Homo sapiens KIAA1191, Putative monooxygenase p33MONOX

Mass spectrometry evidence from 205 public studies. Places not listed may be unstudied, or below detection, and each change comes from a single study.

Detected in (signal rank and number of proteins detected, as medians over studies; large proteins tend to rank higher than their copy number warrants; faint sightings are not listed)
- motor cortex; rank 1200 of 3000 (1 study)
- HFFF-TERT fibroblasts (Homo sapiens with Human betaherpesvirus 5); rank 2200 of 7800 (1 study)
- colon organoids; rank 2300 of 6800 (1 study)
- WM239A cells; rank 2300 of 7100 (1 study)
- GSC456 glioblastoma stem cells; rank 2400 of 7000 (1 study)
- A2780 cells; rank 1400 of 2200 (1 study)
- iPSC-derived dopaminergic neurons; rank 2800 of 8800 (1 study)
- kidney tubules; rank 2200 of 5000 (1 study)
- head and neck squamous cell carcinoma tumor; rank 3100 of 9200 (1 study)
- tumor; rank 2700 of 6200 (1 study)
- induced neurons; rank 3100 of 7800 (2 studies, 3000 to 3100)
- prefrontal cortex; rank 3200 of 8500 (1 study)
- pancreatic neuroendocrine neoplasm; rank 3000 of 7000 (1 study)
- kidney; rank 2400 of 4500 (3 studies, 930 to 4000)
- valve interstitial cells; rank 3200 of 7600 (1 study)
- NCI-H929 cells; rank 3400 of 8500 (1 study)
- NB1 cells; rank 3400 of 8300 (2 studies, 3300 to 3500)
- iPSC-derived retinal pigment epithelium; rank 3300 of 7600 (1 study)
- PC-3 cells; rank 3500 of 8300 (2 studies, 2800 to 4300)
- stem cell-derived islets; rank 2700 of 4700 (1 study)
- HFFF2 cells (Homo sapiens with Human betaherpesvirus 5); rank 3300 of 6800 (1 study)
- MCF7 and T47D cells; rank 3500 of 7400 (1 study)
- SK-N-BE(2) cells; rank 3500 of 7600 (1 study)
- kidney cortex; rank 3200 of 6200 (1 study)
- HUVEC; rank 3900 of 8900 (2 studies, 2800 to 5100)
- Ewing sarcoma cells; rank 3600 of 7300 (1 study)
- glioma stem cells; rank 3900 of 8500 (2 studies, 3300 to 4500)
- HMC3 cells; rank 3800 of 8100 (2 studies, 2700 to 4900)
- SK-MEL-28 cells; rank 4400 of 11000 (1 study)
- iPSC-derived neural cells; rank 3900 of 8300 (1 study)
- skin fibroblasts; rank 3700 of 7300 (2 studies)
- right atrium; rank 3100 of 5200 (1 study)
- ovarian tumor; rank 4100 of 8900 (1 study)
- HEK293 cells; rank 4100 of 8900 (5 studies, 2900 to 6100)
- entorhinal cortex; rank 3000 of 4800 (1 study)
- hippocampus; rank 3000 of 4700 (2 studies, 2700 to 3400)
- cerebral cortex; rank 3300 of 5600 (1 study)
- brain; rank 3300 of 5500 (2 studies, 2400 to 4200)
- BT-549 cells; rank 3800 of 7500 (1 study)
- HFFF2 cells; rank 3700 of 6700 (1 study)
- MCF10A cells; rank 4100 of 8300 (2 studies, 3700 to 4500)
- K562 cells; rank 3600 of 6300 (4 studies, 2300 to 4900)
- CA1 region of hippocampus; rank 3300 of 5300 (1 study)
- hippocampal graft (Homo sapiens with Mus musculus); rank 4000 of 7600 (1 study)
- Panc 10.05 cells; rank 3400 of 5500 (1 study)
- medulloblastoma tumor; rank 4200 of 8300 (1 study)
- MCF-7 cells; rank 4100 of 7800 (9 studies, middle half 3800 to 4900)
- kidney tubulointerstitium; rank 3900 of 6800 (1 study)
- RC-K8 cells; rank 4100 of 7800 (1 study)
- iPSC-derived neuronal cells; rank 4100 of 7600 (1 study)
- KCNR cells; rank 4400 of 8700 (1 study)
- LGG275 astrocytoma cells; rank 3400 of 5300 (1 study)
- dermal microvascular endothelial cells; rank 3800 of 6500 (1 study)
- BT-20 cells; rank 4300 of 8100 (1 study)
- K029A cells; rank 3800 of 6300 (1 study)
- HEK293 Flp-In cells; rank 4400 of 8400 (1 study)
- cancer cell lines; rank 4100 of 7300 (1 study)
- A549 cells; rank 4300 of 7900 (5 studies, 3400 to 4800)
- IMR-90 cells; rank 4500 of 8800 (1 study)
- mesenchymal stem cells; rank 4100 of 6900 (2 studies, 3300 to 4800)
- intestinal organoid monolayers (Homo sapiens with microbial community); rank 4000 of 6300 (1 study)
- white matter; rank 4200 of 6900 (1 study)
- HEK293T cells; rank 4400 of 7600 (7 studies, 2200 to 5300)
- colorectal cancer organoids; rank 4000 of 6300 (2 studies, 3900 to 4200)
- 22Rv1 cells; rank 4000 of 6100 (2 studies, 3000 to 4900)
- Calu-3 cells (Homo sapiens with Severe acute respiratory syndrome coronavirus 2); rank 4400 of 7500 (2 studies, 3900 to 5000)
- mesangial cells; rank 4200 of 6800 (1 study)
- iPSC-derived astrocytes (Homo sapiens with JC polyomavirus); rank 4400 of 7600 (1 study)
- MDA-MB-231 cells; rank 4900 of 9300 (5 studies, 3500 to 6000)
- ARPE-19 cells; rank 4700 of 8300 (1 study)
- Hs 578T cells; rank 3800 of 5500 (1 study)
- urothelial cells (Homo sapiens with BK polyomavirus); rank 4500 of 7500 (1 study)
- RKO cells; rank 4400 of 7300 (1 study)
- SH-SY5Y cells; rank 5000 of 9400 (5 studies, 4200 to 5900)
- lung endothelial cells; rank 4800 of 8500 (1 study)
- medulloblastoma; rank 4600 of 7700 (2 studies, 4200 to 4900)
- glioblastoma cells; rank 4400 of 7200 (3 studies, 4400 to 4700)
- skin tumor; rank 4200 of 6500 (1 study)
- liver endothelial cells; rank 4800 of 8400 (1 study)
- urothelial cells; rank 4500 of 7500 (1 study)
- prostate cancer organoids; rank 4400 of 7100 (1 study)
- SW480 cells; rank 4900 of 8800 (2 studies, 4100 to 5700)
- HepG2 cells; rank 4900 of 8900 (2 studies, 4500 to 5400)
- blood outgrowth endothelial cells; rank 4800 of 8300 (1 study)
- cortical organoids; rank 4100 of 6100 (1 study)
- SW1990 cells; rank 4400 of 7000 (1 study)
- MIA PaCa-2 cells; rank 4700 of 7800 (2 studies, 4100 to 5300)
- kidney tubular epithelial cells; rank 5100 of 9200 (1 study)
- bone marrow plasma cells; rank 4100 of 5900 (1 study)
- aortic endothelial cells; rank 4900 of 8600 (1 study)
- D283 Med cells; rank 5200 of 9600 (1 study)
- iPSC-derived macrophages; rank 5100 of 9100 (1 study)
- GP2d cells; rank 4200 of 6200 (1 study)
- esophagus; rank 4200 of 6000 (1 study)
- endothelial colony forming cells; rank 4900 of 8300 (1 study)
- kidney endothelial cells; rank 5000 of 8500 (1 study)
- A549-hACE2 cells (Homo sapiens with Severe acute respiratory syndrome coronavirus 2); rank 4500 of 6700 (1 study)
- A375 cells; rank 4900 of 8000 (4 studies, 4200 to 5900)
- SUM159PT cells; rank 4600 of 7200 (1 study)
- A549-hACE2 cells; rank 4500 of 6700 (1 study)
- HCT116 cells; rank 4900 of 8000 (6 studies, 2800 to 7300)
- cardiac endothelial cells; rank 5000 of 8400 (1 study)
- articular chondrocytes; rank 4700 of 7200 (1 study)
- retinal pigment epithelium; rank 4700 of 7100 (1 study)
- iPSC-derived neurons; rank 4800 of 7600 (2 studies, 4000 to 5700)
- mammary xenograft tumor (Homo sapiens with Mus musculus); rank 5100 of 8100 (1 study)
- JJN-3 cells; rank 5200 of 8400 (1 study)
- NCI-H660 cells; rank 5500 of 9500 (1 study)
- KM12 cells; rank 4700 of 6700 (1 study)
- embryonic stem cells; rank 4800 of 7200 (1 study)
- OVCAR-8 cells; rank 4600 of 6600 (1 study)
- MAST109 cells; rank 5300 of 8700 (1 study)
- A-498 cells; rank 4900 of 7400 (1 study)
- Huh7 cells; rank 5500 of 9000 (2 studies, 4700 to 6300)
- prostate cancer cells; rank 5700 of 9600 (1 study)
- iPSC-derived cardiomyocytes; rank 6100 of 11000 (1 study)
- NALM-6 cells; rank 5200 of 8100 (1 study)
- brain endothelial cells; rank 5400 of 8500 (1 study)
- LM2 cells; rank 5000 of 7400 (1 study)
- renal proximal tubular epithelial cells; rank 5100 of 7500 (1 study)
- Jurkat cells; rank 5300 of 8300 (2 studies, 5200 to 5500)
- renal proximal tubular epithelial cells (Homo sapiens with BK polyomavirus); rank 5100 of 7500 (1 study)
- CD4+ T cells; rank 5200 of 7700 (1 study)
- induced pluripotent stem cells; rank 5600 of 8800 (4 studies, 5000 to 6500)
- PANC-1 cells; rank 5500 of 8200 (2 studies, 5400 to 5500)
- 1321N1 cells; rank 6300 of 11000 (1 study)
- SNU-C5 cells; rank 5400 of 8000 (1 study)
- HMy2.C1R cells; rank 5300 of 7700 (1 study)
- NCI-H2030 cells; rank 5400 of 7900 (1 study)
- SNU-C5 cells (Homo sapiens with Escherichia coli); rank 5800 of 9100 (1 study)
- cerebral organoids; rank 5400 of 7800 (1 study)
- T-REx-293 cells; rank 5800 of 8900 (1 study)
- HT-1080 cells; rank 5800 of 8900 (1 study)
- Mast97 cells; rank 5900 of 8700 (1 study)
- LNCaP cells; rank 6100 of 8800 (1 study)
- MDA-MB-468 cells; rank 6800 of 11000 (1 study)
- embryoid bodies; rank 6600 of 9500 (1 study)
- LS180 cells; rank 7500 of 11000 (1 study)

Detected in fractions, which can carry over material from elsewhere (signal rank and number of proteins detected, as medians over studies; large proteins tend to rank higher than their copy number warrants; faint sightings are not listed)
- HEK293 cells, nucleoplasm; rank 640 of 3400 (1 study)

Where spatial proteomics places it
- mitochondrion (UniProt gives cytoplasm); NCI-H1568 cells, NCI-H1975 cells, Flp-In 293 cells, HEK293 cells, THP-1 cells, iNeurons
- mitochondrial membrane (UniProt gives cytoplasm); HCC827 cells, U251 cells

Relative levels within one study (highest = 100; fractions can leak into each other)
- COG-LL-355h cells 100, TALL-104 cells 94, COG-LL-356h cells 91, CCRF-HSB-2 cells 88, down to BE-13 cells 44
- SNU-182 cells 100, PH5CH hepatocytes 84, HLE cells 79, HLF cells 70, down to HuH-6 cells 10
- SNU-182 cells 100, PH5CH cells 84, HLE cells 79, HLF cells 70, down to Huh-6 cells 10

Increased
- vemurafenib (24 h) vs untreated — human A375 melanoma cells — 1.9-fold (n=3)
- cortical organoids (IDMA medium) vs undifferentiated iPSCs — 10-week cortical organoids differentiated from human induced pluripotent stem cells vs human induced pluripotent stem cells (UCLiOO017-A-1 line) — 2.4-fold (n=3)
- STM METTL3 inhibitor vs DMSO — cultured human cells — 1.3-fold (n=4)
- auxin-induced UPF1 depletion (18 h) vs DMSO — human HCT116 cells with auxin-inducible degron-tagged UPF1 — 1.6-fold (n=5)
- indisulam (24 h) vs DMSO — human HCT116 cells — 1.7-fold (n=6)
- hypoxia (1% O2, 1 week) vs normoxia (21% O2) — human HEK293 wild-type cells — 1.6-fold (n=3)
- chronic heat stress 39 °C for 4 days vs 37 °C, wild type — human HEK293T cells — 1.6-fold (n=3)
- NDUFAF4 knockout vs wild type — human HEK293T cells — 1.5-fold (n=3)
- NDUFB3 knockout vs wild type — human HEK293T cells — 1.5-fold (n=3)
- TIMMDC1 knockout vs wild type — human HEK293T cells — 1.5-fold (n=3)
- PHD2 and GSTP1 double knockout vs control — human HT29 colorectal cancer cells — 1.8-fold (n=3)
- Ngn2-induced neurons (18 days) vs hiPSCs — human hiPSC-derived Ngn2-induced neurons vs human hiPSCs — 6.2-fold (n=2)
- day 1 vs day 0 of neuronal differentiation — H9 human embryonic stem cells differentiating into induced neurons by NGN2 induction — 2.3-fold (n=2)
- day 2 vs day 0 of neuronal differentiation — H9 human embryonic stem cells differentiating into induced neurons by NGN2 induction — 2.7-fold (n=2)
- day 4 vs day 0 of neuronal differentiation — H9 human embryonic stem cells differentiating into induced neurons by NGN2 induction — 2.3-fold (n=2)
- day 6 vs day 0 of neuronal differentiation — H9 human embryonic stem cells differentiating into induced neurons by NGN2 induction — 2.1-fold (n=2); this study has 3 more such comparisons
- day 7 of neuronal induction vs undifferentiated iPSCs — human iPSC-derived cells carrying doxycycline-inducible NGN2, cultured feeder-free — 1.6-fold (n=3)
- passage 0 vs day 17 of differentiation — human induced pluripotent stem cells differentiated into keratinocytes in culture — 3.9-fold (n=5)
- day 3 of neuronal differentiation vs undifferentiated iPSCs — human KOLF2.1J iPSCs differentiated into neurons in culture — 3.1-fold (n=5)
- day 7 of neuronal differentiation vs undifferentiated iPSCs — human KOLF2.1J iPSCs differentiated into neurons in culture — 4.3-fold (n=5)
- day 14 of neuronal differentiation vs undifferentiated iPSCs — human KOLF2.1J iPSCs differentiated into neurons in culture — 2.8-fold (n=5)
- day 21 of neuronal differentiation vs undifferentiated iPSCs — human KOLF2.1J iPSCs differentiated into neurons in culture — 2.3-fold (n=5)
- day 13 of differentiation vs day 0 iPSCs — human Ff-I01 iPSCs differentiated into hepatocyte-like cells in 2D culture — 1.7-fold (n=3)
- day 17 of differentiation vs day 0 iPSCs — human Ff-I01 iPSCs differentiated into hepatocyte-like cells in 2D culture — 3.2-fold (n=2)
- 10 nM R1881 vs ethanol vehicle — human LNCaP cells grown in charcoal-stripped serum medium — 1.7-fold (n=3)
- tamoxifen-resistant (TAMR) vs parental, both serum-starved and unstimulated — human MCF7 breast cancer cells — 1.7-fold (n=3)
- tamoxifen-resistant (TAMR) cells with 4-hydroxytamoxifen vs parental cells in normal medium — human MCF7 breast cancer cells — 1.6-fold (n=3)
- 500 nM brequinar (7 days) vs DMSO — human PaTu-8902 pancreatic cancer cells — 1.8-fold (n=3)
- 5 uM brequinar (7 days) vs DMSO — human PaTu-8902 pancreatic cancer cells — 1.8-fold (n=3)
- PC3 prostate cancer cells vs benign RWPE-1 cells, both in MEM — human PC3 prostate cancer cells vs human RWPE-1 benign prostate epithelial cells — 1.7-fold (n=3)
- day 3 vs day 0 of neuronal induction, 2D culture — human ReNcell neural stem cells differentiated into neurons — 1.8-fold (n=2)
- day 8 vs day 0 of neuronal induction, 2D culture — human ReNcell neural stem cells differentiated into neurons — 2-fold (n=2)
- day 18 vs day 0 of neuronal induction, 2D culture — human ReNcell neural stem cells differentiated into neurons — 1.6-fold (n=2)
- differentiated vs undifferentiated, wild type — human SH-SY5Y neuroblastoma cells — 2.7-fold (n=3)
- retinoic acid in 10% FBS for 6 days vs undifferentiated — human SH-SY5Y neuroblastoma cells — 2.6-fold (n=3)
- retinoic acid then retinoic acid plus TPA in 10% FBS for 6 days vs undifferentiated — human SH-SY5Y neuroblastoma cells — 2.2-fold (n=3)
- differentiation for 10 days vs undifferentiated, wild type — human SH-SY5Y neuroblastoma cells — 2.1-fold (n=3)
- 10-fold excess cysteine vs complete medium (24 h) — human SKBR3 cells — 2.3-fold (n=3)
- hypoxia vs normoxia, both at pH 7.4 — human SW1222 colorectal cancer cells — 1.7-fold (n=3)
- acidic pH 6.4 vs pH 7.4, both in hypoxia — human SW1222 colorectal cancer cells — 1.6-fold (n=3)
- temozolomide for 3 days vs untreated — human U251 glioblastoma cells under continuous temozolomide treatment — 1.6-fold (n=5)

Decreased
- riboflavin-deficient vs 1 µM riboflavin medium, 96 h — human A375 melanoma cells — 1.5-fold (n=5)
- riboflavin-deficient vs 1 µM riboflavin medium, 144 h — human A375 melanoma cells — 1.7-fold (n=5)
- EBV infection (2 days) vs uninfected — primary B cells isolated from human peripheral blood and cultured — 2-fold (n=3)
- EBV infection (4 days) vs uninfected — primary B cells isolated from human peripheral blood and cultured — 3-fold (n=3)
- EBV infection (7 days) vs uninfected — primary B cells isolated from human peripheral blood and cultured — 2.5-fold (n=3)
- EBV infection (14 days) vs uninfected — primary B cells isolated from human peripheral blood and cultured — 2.3-fold (n=3)
- EBV infection (28 days) vs uninfected — primary B cells isolated from human peripheral blood and cultured — 2.2-fold (n=3)
- Alzheimer's disease vs control — synaptosomes isolated from postmortem human brain — 3.5-fold (n=9)
- 5 µM FRB44 vs untreated — patient-derived GNS166 glioma stem cells cultured as adherent neural stem cell cultures — 2-fold (n=4)
- BI03058451 (1 µM, 24 h) vs DMSO — human HEK293 cells — 2.1-fold (n=3)
- cycloheximide (100 µg/ml, 24 h) vs DMSO — human HEK293 cells — 1.9-fold (n=3)
- CC-885 (1 µM, 24 h) vs DMSO — human HEK293 cells — 2-fold (n=3)
- MG132 vs DMSO in cysteine-free medium — human HEK293T cells — 1.7-fold (n=4)
- MVA infection with cytosine arabinoside (18 h) vs mock-infected — human HFFF-TERT telomerase-immortalised foreskin fibroblasts — 1.5-fold (n=2)
- day 17 of differentiation vs day 0 — human induced pluripotent stem cells differentiated into keratinocytes in culture — 1.7-fold (n=5)
- H1N1 (MOI 5, 5 days) vs mock infection — human iPSC-derived (KOLF2.1J) neurons differentiated for 21 days — 1.8-fold (n=3)
- 100 nM CG-428 (2 h) vs DMSO — human KM-12 colorectal cancer cells — 3.4-fold (n=3)
- co-culture with neural progenitor cells vs spheroids alone — human MCF-7 breast cancer cells FACS-sorted from 3D spheroids — 1.4-fold (n=4)
- STARD7 shRNA knockdown vs control shRNA — human MCF7 breast cancer cells — 1.5-fold (n=3)
- IFNγ (250 U/ml, 48 h) vs untreated — human MD55A3 melanoma cells — quantified only in Untreated (n=2)
- 48 h after enzymatic dissociation vs undissociated monolayer — human induced pluripotent stem cell-derived retinal pigment epithelium monolayers — 1.4-fold (n=3)
- 10 µM TBBPA vs DMSO (8 days) — in vitro differentiated human SGBS adipocytes — 1.5-fold (n=4)
- MVA infection (12 h) vs mock-infected (12 h) — PMA-differentiated human THP-1 macrophages — 1.4-fold (n=2)
- MVA infection with cytosine arabinoside (12 h) vs mock-infected (12 h) — PMA-differentiated human THP-1 macrophages — 1.3-fold (n=2)

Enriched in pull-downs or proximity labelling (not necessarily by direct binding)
- HA-miniTurboID-DPP9 pull-down vs DPP9 knockout cells without bait — streptavidin pull-downs of biotinylated proteins from human HEK293 DPP9 knockout Flp-In T-REx cells — quantified only in mTB-DPP9 bait (n=3)
- HA-miniTurboID-DPP9 S730A pull-down vs cells without bait, both with thapsigargin — streptavidin pull-downs of biotinylated proteins from human HEK293 DPP9 knockout Flp-In T-REx cells — quantified only in mTB-DPP9 S730A bait (n=2)
- MEK1-TurboID vs GFP-TurboID control, both with doxycycline and biotin — streptavidin pull-downs from human HEK293 T-REx cells with doxycycline-inducible V5-TurboID fusions — 2.4-fold (n=3)
- APEX2-HspB2 with equimolar HspB3 vs APEX2-NLS control — streptavidin pull-downs of biotinylated proteins from human HEK293T cells — 2.9-fold (n=2)
- TurboID::SQSTM1 pull-down vs TurboID alone — streptavidin pull-downs of biotinylated proteins from human HEK-293T cells transduced with lentiviral constructs — 4.9-fold (n=4)
- MX2-TurboID fusion vs TurboID released from MX2 (T2A control), both infected with HSV-1 — streptavidin pull-downs of biotinylated proteins from human U87-MG cells expressing doxycycline-induced MX2 constructs with TurboID — quantified only in MX2 HSV-1 (n=4)

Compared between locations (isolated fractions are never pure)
- membrane/organelle fraction vs cytosol, resting cells — Homo sapiens CD4+ T cells — 2-fold higher (n=3)

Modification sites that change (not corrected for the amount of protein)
- S182 phosphorylation (Q96A73): MRTX1257 (72 h) vs DMSO — human NCI-H358 lung cancer cells — 1.3-fold lower (n=4)
- S182 phosphorylation (Q96A73): 4 days vs 0 min of differentiation — human pluripotent stem cells differentiating into cerebral organoids — 1.5-fold higher (n=4)
- S182 phosphorylation (Q96A73): 8 days vs 0 min of differentiation — human pluripotent stem cells differentiating into cerebral organoids — 1.6-fold higher (n=4)
- S183 phosphorylation (Q96A73): 10% serum (10 min) vs untreated — human HaCaT cells — 2.8-fold lower (n=4)
- S183 phosphorylation (Q96A73): 10% serum (10 min) vs untreated — human ML-1 cells — 17-fold lower (n=4)
- S183 phosphorylation (Q96A73): USP7 inhibitor (2 h) vs untreated — human retinal pigment epithelial cells — 1.7-fold lower (n=3)
- S183 phosphorylation (Q96A73): USP7 inhibitor (4 h) vs untreated — human retinal pigment epithelial cells — 2.2-fold lower (n=2)
- S183 phosphorylation (Q96A73): okadaic acid vs untreated — human retinal pigment epithelial cells — 2.4-fold lower (n=3)
- S183 phosphorylation (Q96A73): 2 µM rosiglitazone vs solvent control — differentiated human SGBS adipocytes at day 12 — 2-fold higher (n=4)
- S183 phosphorylation (Q96A73): differentiated adipocytes (solvent) vs preadipocytes — differentiated human SGBS adipocytes at day 12 vs human SGBS preadipocytes — 4-fold lower (n=4)
- S21 phosphorylation (Q96A73): 10% serum (10 min) vs untreated — human cardiac myocytes (HCM) in culture — 2.9-fold higher (n=4)
- S32 phosphorylation (Q96A73): CRP-XL (10 µg/ml, 5 min) vs resting — washed blood platelets from healthy adult volunteers — 2.5-fold higher (n=5)
- T179 phosphorylation (Q96A73): DYRK1B-SFB overexpression (doxycycline, 36 h) vs DYRK1B control line — human RPE1 epithelial cells — 1.3-fold lower (n=2)
- T179 and/or S183 phosphorylation (Q96A73): DYRK1A(WT)-SFB overexpression vs parental — human RPE-1 retinal pigment epithelial cells — 1.4-fold higher (n=4)
- T301 phosphorylation (Q96A73): CRP-XL (10 µg/ml, 5 min) vs resting — washed blood platelets from healthy adult volunteers — 2.1-fold higher (n=5)
- T44 phosphorylation (Q96A73): 10% serum (10 min) vs untreated — human DLD-1 cells — 4.7-fold higher (n=4)
- Y33 phosphorylation (Q96A73): CRP-XL (10 µg/ml, 5 min) vs resting — washed blood platelets from healthy adult volunteers — 3.9-fold higher (n=5)